## acpS (Holo-[acyl-carrier-protein] synthase) in Staphylococcus aureus

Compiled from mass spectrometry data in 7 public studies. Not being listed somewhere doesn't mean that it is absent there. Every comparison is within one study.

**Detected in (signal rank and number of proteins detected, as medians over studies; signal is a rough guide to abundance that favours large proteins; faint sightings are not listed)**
- cultured cells | no. 910 of 1900 (3 studies, 860 to 1300)

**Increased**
- Stk1 (pknB) disruption vs control sdrE disruption, in Staphylococcus aureus USA300 JE2 transposon mutants grown overnight in Todd Hewitt broth: 1.6× (n=4)
- 3.13 µM I16 vs DMSO, stationary phase, in Staphylococcus aureus NCTC 8325 cultures in stationary growth phase: 1.5× (n=3)

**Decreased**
- monensin-resistant mutant 2 vs susceptible parent strain, in Staphylococcus aureus USA300 JE2 strains grown in Mueller-Hinton broth: 2.2× (n=2)
- monensin-resistant mutant 3 vs susceptible parent strain, in Staphylococcus aureus USA300 JE2 strains grown in Mueller-Hinton broth: 1.7× (n=2)
- monensin-resistant mutant 4 vs susceptible parent strain, in Staphylococcus aureus USA300 JE2 strains grown in Mueller-Hinton broth: 1.9× (n=2)
- 16 h vs 3 h of growth, in cells of Staphylococcus aureus USA300 LAC grown in TSB: 1.7× (n=4)
- growth in milk vs growth on BHI, in Staphylococcus aureus JE2 (MRSA) cultures grown on agar: quantified only in BHI (n=5)
- growth in milk vs growth on bovine serum, in Staphylococcus aureus JE2 (MRSA) cultures grown on agar: quantified only in Serum (n=5)